GTP-binding nuclear protein Ran (RAN), Homo sapiens [P62826] (entries 1 to 294 of 1471)

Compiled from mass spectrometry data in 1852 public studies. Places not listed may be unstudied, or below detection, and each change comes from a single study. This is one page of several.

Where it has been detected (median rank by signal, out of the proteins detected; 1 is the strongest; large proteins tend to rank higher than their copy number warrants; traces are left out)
Flp-In 293 cells — #8 of 7700 (1 study)
HEK293 Flp-In cells — #15 of 8400 (1 study)
diffuse intrinsic pontine glioma cells — #10 of 2600 (1 study)
CD8+ CAR-T cells — #19 of 6400 (1 study)
lymphoma cell lines — #23 of 9100 (1 study)
Merkel cell carcinoma xenograft tumor (Homo sapiens with Mus musculus) — #26 of 11000 (1 study)
OPM-2 cells — #25 of 8100 (1 study)
OV81.2 cells — #24 of 7200 (1 study)
pluripotent stem cells — #24 of 5600 (1 study)
SNU-423 cells — #28 of 6600 (1 study)
MDA-MB-415 cells — #22 of 4000 (1 study)
neuroepithelial stem cells — #20 of 3200 (1 study)
HCC1937 cells — #23 of 4100 (1 study)
ventricular zone — #19 of 2600 (1 study)
neural stem cells — #34 of 8400 (2 studies, 32 to 37)
CaOV3 cells — #27 of 5000 (1 study)
imBMEP-A cells — #23 of 3500 (1 study)
Flp-In T-REx 293 cells — #36 of 8300 (1 study)
SW1463 cells — #37 of 8600 (1 study)
DU145 cells — #32 of 6200 (2 studies, 31 to 34)
trophectoderm-like cells — #40 of 8600 (1 study)
LP-1 cells — #39 of 8100 (1 study)
BLM cells — #38 of 7700 (1 study)
differentiated neurons — #25 of 3200 (1 study)
SK-MEL-239 cells — #32 of 4700 (1 study)
MFM223 and MDA-MB-231 cells — #39 of 6900 (1 study)
AC16 cells — #39 of 6500 (2 studies, 27 to 51)
LX-2 cells — #42 of 7300 (2 studies, 40 to 43)
SK-N-BE(2)-C cells — #34 of 4700 (1 study)
limbal epithelial stem cells — #32 of 4100 (1 study)
IGROV1 cells — #36 of 5200 (1 study)
Hep3B2.1-7 cells — #41 of 6600 (1 study)
H1299 cells — #44 of 7300 (3 studies, 31 to 45)
CD4+ CAR-T cells — #37 of 5100 (1 study)
Ramos cells — #35 of 4500 (5 studies, 27 to 140)
iPSC-derived dopaminergic neurons — #49 of 8800 (1 study)
KM12SM cells — #43 of 6700 (1 study)
NT2-D1 cells — #37 of 4800 (1 study)
hematopoietic stem cells — #33 of 3500 (1 study)
KM12C cells — #47 of 6800 (1 study)
T-REx-293 cells — #48 of 7100 (2 studies, 18 to 79)
HEK293 cells — #42 of 5300 (54 studies, middle half 32 to 84)
A2780 cells — #46 of 6100 (4 studies, 27 to 160)
LUHMES cells — #40 of 4700 (2 studies, 39 to 41)
iPSC-derived midbrain dopaminergic neurons — #48 of 6800 (2 studies, 47 to 50)
iPSC-derived cardiomyocyte differentiation culture — #39 of 4400 (1 study)
HD-MB03 cells — #40 of 4300 (2 studies, 29 to 51)
ChiPS4 cells — #39 of 3900 (1 study)
OVSAHO cells — #45 of 5000 (1 study)
A431 cells — #50 of 6200 (4 studies, 6 to 130)
HAP1 cells — #54 of 7000 (12 studies, middle half 39 to 340)
K562 cells — #51 of 5900 (24 studies, middle half 35 to 120)
HEK293A cells — #44 of 4400 (1 study)
MV4-11 cells — #54 of 6300 (6 studies, 36 to 120)
MUTZ-3 cells — #44 of 4200 (1 study)
RD cells — #60 of 7700 (2 studies, 27 to 93)
1321N1 cells — #71 of 11000 (1 study)
OECM-1 cells — #56 of 6700 (1 study)
mammary xenograft tumor (Homo sapiens with Mus musculus) — #62 of 8100 (1 study)
cortical plate — #35 of 2600 (1 study)
glioma stem cells — #58 of 7000 (3 studies, 51 to 140)
IMR-32 cells — #39 of 3200 (1 study)
BE(2)-C cells — #52 of 5400 (2 studies, 49 to 54)
C3A cells — #41 of 3400 (1 study)
LS1034 cells — #63 of 7900 (1 study)
SCC61 cells — #41 of 3300 (1 study)
SW480 cells — #59 of 6500 (9 studies, middle half 51 to 81)
OMM2.5 cells — #43 of 3400 (1 study)
EA.hy926 cells — #66 of 7900 (2 studies, 58 to 74)
H9 embryonic stem cells — #51 of 4600 (1 study)
chronic lymphocytic leukemia cells — #47 of 3800 (3 studies, 27 to 85)
HMy2.C1R cells — #67 of 7700 (1 study)
hESC-derived organoids — #65 of 7200 (1 study)
SW620 cells — #55 of 5000 (6 studies, 47 to 140)
ES-2 cells — #54 of 4800 (1 study)
HT-29 cells — #66 of 7100 (6 studies, 35 to 780)
SK-MEL-147 cells — #70 of 8000 (1 study)
K029A cells — #64 of 6600 (1 study)
PC-3 cells — #60 of 5800 (10 studies, middle half 40 to 84)
induced pluripotent stem cells — #67 of 7000 (20 studies, middle half 38 to 100)
brain endothelial cells — #75 of 8500 (1 study)
tumor pericytes — #61 of 5600 (1 study)
PANC-1 cells — #39 of 2200 (9 studies, middle half 34 to 88)
KURAMOCHI cells — #59 of 5100 (1 study)
SiHa cells (Homo sapiens with Human papillomavirus type 16) — #52 of 3900 (1 study)
P12-ICHIKAWA cells — #48 of 3300 (1 study)
T cells — #51 of 3700 (7 studies, 26 to 120)
CCRF-CEM cells — #51 of 3600 (1 study)
HT-1080 cells — #60 of 5000 (5 studies, 50 to 380)
HEL cells — #63 of 5500 (1 study)
Ishikawa cells — #62 of 5400 (2 studies, 55 to 70)
Ewing sarcoma cells — #73 of 7300 (1 study)
ACHN cells — #50 of 3400 (1 study)
NIH:OVCAR-3 cells — #60 of 4900 (1 study)
brain organoids (Homo sapiens with Oropouche virus) — #62 of 5200 (1 study)
Jurkat cells — #61 of 5000 (20 studies, middle half 39 to 78)
SUP-T1 cells — #45 of 2700 (2 studies, 30 to 60)
PEER cells — #51 of 3400 (1 study)
JeKo-1 cells — #66 of 5500 (1 study)
MAST109 cells — #83 of 8700 (1 study)
KCNR cells — #83 of 8700 (1 study)
mobilized peripheral blood CD34+ cells — #81 of 8300 (1 study)
143B cells — #60 of 4500 (1 study)
JHOC-5 cells — #74 of 6900 (2 studies, 32 to 120)
PC-3 and PC-3M cells — #46 of 2600 (1 study)
LS180 cells — #94 of 11000 (1 study)
HEK293T cells — #62 of 4700 (50 studies, middle half 42 to 110)
Mast97 cells — #85 of 8700 (1 study)
PSN1 cells — #86 of 8900 (1 study)
SK-HEP-1 cells — #55 of 3600 (1 study)
SK-N-BE(2) cells — #74 of 6600 (2 studies, 41 to 110)
KARPAS-45 cells — #53 of 3400 (1 study)
HPB-ALL cells — #53 of 3200 (1 study)
A549 cells (Homo sapiens with Influenza B virus) — #68 of 5300 (1 study)
MOLT-16 cells — #54 of 3400 (1 study)
kidney endothelial cells — #86 of 8500 (1 study)
blastocyst — #71 of 5800 (1 study)
patient-derived glioblastoma cells — #61 of 4100 (1 study)
DLD-1 cells — #59 of 3800 (9 studies, middle half 52 to 70)
ALL-SIL cells — #55 of 3300 (1 study)
2-cell embryo — #75 of 6100 (1 study)
NCI-H23 cells — #71 of 5400 (2 studies, 62 to 80)
iPSC-derived midbrain progenitor cells — #79 of 6700 (1 study)
neural progenitor cells — #66 of 4700 (4 studies, 13 to 210)
lung endothelial cells — #90 of 8500 (1 study)
PANC-1 and stellate cell co-culture — #46 of 2200 (1 study)
cholangiocytes — #85 of 7500 (1 study)
ML-2 cells — #75 of 5800 (1 study)
MKL-1 cells (Homo sapiens with Merkel cell polyomavirus) — #62 of 3900 (1 study)
OCI-AML2 cells — #72 of 5200 (2 studies, 52 to 92)
VCaP cells — #79 of 6300 (2 studies, 75 to 83)
choroid plexus organoids — #80 of 6300 (1 study)
leukemic stem/progenitor cells — #91 of 7800 (1 study)
iPSC-derived neurons — #85 of 6800 (6 studies, 12 to 220)
C1R cells — #49 of 2200 (1 study)
gingival fibroblasts (Homo sapiens with Human alphaherpesvirus 1) — #75 of 5200 (1 study)
NCI-H2030 cells — #79 of 5600 (2 studies, 54 to 100)
cardiac endothelial cells — #97 of 8400 (1 study)
SD-1 cells — #80 of 5700 (1 study)
SIG-M5 cells — #81 of 5800 (1 study)
cultured cancer cells — #97 of 8300 (1 study)
H441 cells — #93 of 7600 (3 studies, 40 to 150)
induced neurons — #82 of 5900 (5 studies, 45 to 220)
liver endothelial cells — #99 of 8400 (1 study)
MIA PaCa-2 cells — #77 of 5100 (13 studies, middle half 70 to 120)
LS174T cells — #74 of 4700 (2 studies, 50 to 99)
SH-SY5Y cells — #92 of 7100 (16 studies, middle half 52 to 120)
SaOS-2 cells — #91 of 7000 (1 study)
PLB-985 cells — #84 of 5900 (1 study)
A1847 cells — #73 of 4400 (1 study)
keratinocytes — #70 of 4100 (6 studies, 53 to 410)
HK-2 cells (Homo sapiens with Severe acute respiratory syndrome coronavirus 2) — #73 of 4300 (1 study)
IMR-90 cells — #96 of 7500 (1 study)
SK-MEL-2 cells — #91 of 6600 (1 study)
KG-1a cells — #87 of 6000 (1 study)
AGS cells — #82 of 5300 (3 studies, 65 to 83)
lung microvascular endothelial cells — #77 of 4600 (1 study)
iPSC-derived neural stem cells (Homo sapiens with Dengue virus) — #44 of 1500 (1 study)
colorectal cancer organoids — #78 of 4600 (4 studies, 31 to 560)
QBI-293 cells — #96 of 7000 (1 study)
anterior lens capsule — #85 of 5500 (1 study)
microglia — #98 of 7200 (1 study)
medulloblastoma tumor — #100 of 8300 (1 study)
H4 neuroglioma cells — #68 of 3500 (1 study)
293T cells — #85 of 5400 (2 studies, 43 to 130)
A549 cells (Homo sapiens with Influenza A virus) — #98 of 7100 (4 studies, 1 to 1100)
medulloblastoma — #100 of 7700 (2 studies, 98 to 110)
HepG2 cells — #88 of 5700 (22 studies, middle half 41 to 140)
LGG275 astrocytoma cells — #85 of 5300 (1 study)
Calu-3 cells (Homo sapiens with Severe acute respiratory syndrome coronavirus 2) — #100 of 7400 (4 studies, 35 to 740)
CD4+CCR6+ T cells — #83 of 5000 (1 study)
OV231 cells — #100 of 7200 (1 study)
ECRF24 cells — #68 of 3300 (1 study)
myotubes — #60 of 2500 (3 studies, 54 to 430)
HUVEC-CS cells — #92 of 5900 (1 study)
HSB-2 cells — #69 of 3300 (1 study)
SCaBER cells — #88 of 5400 (1 study)
NB4 cells — #84 of 4900 (2 studies, 60 to 110)
PL45 cells — #60 of 2500 (1 study)
A549 cells — #95 of 6100 (32 studies, middle half 77 to 210)
RS4;11 cells — #93 of 5800 (1 study)
OVCAR-8 cells — #95 of 6000 (3 studies, 53 to 130)
LOUCY cells — #74 of 3600 (1 study)
cerebral organoids — #90 of 5400 (9 studies, middle half 57 to 99)
colon cancer cells — #96 of 6100 (1 study)
WM239A cells — #100 of 7200 (1 study)
HMEC-1 cells — #71 of 3300 (1 study)
jejunal enteroids — #100 of 6700 (1 study)
iPSC-derived neural stem cells — #48 of 1500 (1 study)
HL-60 cells — #84 of 4600 (6 studies, 14 to 520)
MEG-01 cells — #110 of 7300 (2 studies, 16 to 200)
GAMG cells — #110 of 7000 (2 studies, 84 to 130)
brainstem organoids — #70 of 3000 (1 study)
CD4+ T cells — #92 of 5200 (4 studies, 41 to 190)
LN-18 cells — #61 of 2300 (1 study)
frontal lobe — #70 of 3000 (1 study)
A375R cells — #97 of 5600 (1 study)
SW48 cells — #75 of 3400 (1 study)
blood outgrowth endothelial cells — #120 of 8300 (1 study)
T24 cells — #86 of 4400 (4 studies, 51 to 200)
podocytes — #67 of 2700 (2 studies, 64 to 70)
umbilical vein endothelial cells — #84 of 4100 (6 studies, 59 to 220)
placenta barrier model — #110 of 7000 (1 study)
SW1990 cells — #110 of 7000 (1 study)
PeTa cells — #79 of 3700 (1 study)
2102Ep cells — #74 of 3200 (1 study)
A549-ACE2 cells (Homo sapiens with Severe acute respiratory syndrome-related coronavirus) — #99 of 5700 (1 study)
A375 cells — #98 of 5600 (16 studies, middle half 84 to 180)
activated CD4+ T cells — #78 of 3400 (1 study)
H460 cells — #92 of 4800 (2 studies, 24 to 160)
T47D cells — #87 of 4300 (8 studies, middle half 61 to 340)
skin tumor — #79 of 3500 (2 studies, 56 to 100)
LPS141 cells — #110 of 6600 (1 study)
intervertebral disc (Homo sapiens with Mycobacterium tuberculosis) — #50 of 1400 (1 study)
HaCaT cells (Homo sapiens with Human alphaherpesvirus 1) — #100 of 5800 (1 study)
CHLA-266 cells — #71 of 2700 (1 study)
naive T cells — #100 of 5400 (1 study)
HEL92.1.7 cells — #100 of 5800 (1 study)
pancreatic stellate cells — #70 of 2600 (2 studies, 56 to 84)
peripheral blood leukocytes — #87 of 4100 (1 study)
JSQ-3 cells — #78 of 3300 (1 study)
intervertebral disc — #51 of 1400 (1 study)
iPSC-derived neural stem cells (Homo sapiens with Zika virus) — #53 of 1500 (1 study)
intrahepatic cholangiocarcinoma cell lines — #71 of 2700 (1 study)
iPSC-derived cardiac cells — #110 of 6800 (1 study)
WaGa cells (Homo sapiens with Merkel cell polyomavirus) — #89 of 4200 (1 study)
MOLM-13 cells — #96 of 4800 (4 studies, 30 to 170)
NCI-H1650 cells — #80 of 3300 (1 study)
DKFZ-BT40 cells — #100 of 5600 (1 study)
triple-negative breast cancer cells — #66 of 2300 (1 study)
induced regulatory T cells — #82 of 3500 (1 study)
bone marrow reticulocytes — #58 of 1700 (1 study)
HBEC3-KT cells — #95 of 4600 (1 study)
CD34+ hematopoietic stem/progenitor cells — #120 of 7000 (1 study)
Kasumi-1 cells — #94 of 4500 (3 studies, 28 to 180)
MD55A3 cells — #120 of 7700 (1 study)
A673 cells — #110 of 5900 (2 studies, 55 to 160)
LNCaP AI cells — #120 of 6700 (1 study)
OCI-AML3 cells — #94 of 4300 (3 studies, 62 to 130)
AML blasts — #110 of 5800 (2 studies, 50 to 170)
LNCaP cells — #100 of 5000 (8 studies, middle half 57 to 200)
NCI-H1975 cells — #110 of 5500 (2 studies, 83 to 130)
germinal vesicle oocytes — #110 of 6000 (1 study)
Huh7 cells — #120 of 6500 (14 studies, middle half 92 to 140)
HUVEC — #110 of 6000 (7 studies, 46 to 460)
prostate cancer organoids — #120 of 7100 (1 study)
vertebra bone marrow — #110 of 5400 (1 study)
head and neck squamous cell carcinoma tumor — #140 of 9200 (1 study)
MM.1S cells — #110 of 5600 (8 studies, middle half 93 to 160)
intermediate monocytes — #95 of 4100 (1 study)
SKOV3-IP1 cells — #120 of 6300 (1 study)
MCF7 cells — #96 of 4100 (38 studies, middle half 50 to 160)
NT2 cells — #120 of 6100 (2 studies, 76 to 160)
KG-1 cells — #120 of 6000 (1 study)
H226 cells — #84 of 3100 (1 study)
A549-ACE2 cells (Homo sapiens with Severe acute respiratory syndrome coronavirus 2) — #110 of 5700 (3 studies, 84 to 330)
liver metastasis — #130 of 7000 (1 study)
Huh1 cells — #120 of 5900 (2 studies, 25 to 210)
NCI-H660 cells — #150 of 9500 (1 study)
A549-ACE2 cells — #110 of 5700 (3 studies, 76 to 390)
Panc 10.05 cells — #110 of 5500 (1 study)
SNU-387 cells — #120 of 6300 (2 studies, 75 to 170)
Huh7 xenograft tumor (Homo sapiens with Mus musculus) — #100 of 4400 (1 study)
MCF10A cells — #89 of 3400 (11 studies, middle half 74 to 100)
SU-DIPGXIII cells — #78 of 2600 (1 study)
HCT116 cells — #110 of 5100 (34 studies, middle half 77 to 200)
bone marrow — #95 of 3800 (2 studies, 67 to 120)
BEAS-2B cells — #77 of 2500 (3 studies, 45 to 230)
293T cells (Homo sapiens with Severe acute respiratory syndrome coronavirus 2) — #130 of 7600 (1 study)
reticulocytes — #53 of 1200 (1 study)
ME-1 cells — #120 of 5800 (1 study)
MelJuSo cells — #110 of 5000 (2 studies, 47 to 170)
H292 cells — #64 of 1700 (1 study)
olfactory neuroepithelial cells — #86 of 2900 (1 study)
COR-L24 cells — #150 of 8500 (1 study)
RCC4 cells — #130 of 6300 (1 study)
LM3 cells — #120 of 5300 (1 study)
RKO cells — #120 of 5200 (9 studies, middle half 83 to 190)
U251 cells — #120 of 5400 (3 studies, 15 to 150)
pelvis bone marrow — #120 of 5500 (1 study)
bone marrow leukemic blasts — #75 of 2200 (1 study)
lung adenocarcinoma cells — #120 of 5600 (3 studies, 35 to 150)
HPAF-II cells — #100 of 3800 (2 studies, 88 to 110)
SET-2 cells — #120 of 5900 (1 study)
red blood cells — #36 of 480 (8 studies, middle half 32 to 42)
neural stem cell spheroids — #83 of 2600 (1 study)
OCI-AML5 cells — #120 of 5900 (1 study)
air-liquid interface bronchial epithelial cultures (Homo sapiens with Rhinovirus C) — #71 of 1900 (1 study)
SK-N-SH cells (Homo sapiens with Severe acute respiratory syndrome coronavirus 2) — #110 of 4600 (1 study)
embryonic stem cells — #140 of 7100 (6 studies, 29 to 590)
BJ-5ta cells — #130 of 6400 (1 study)
brain microvascular endothelial cells — #120 of 4900 (5 studies, 99 to 140)
low-density neutrophils — #94 of 3200 (1 study)
HSC-6 cells — #94 of 3200 (1 study)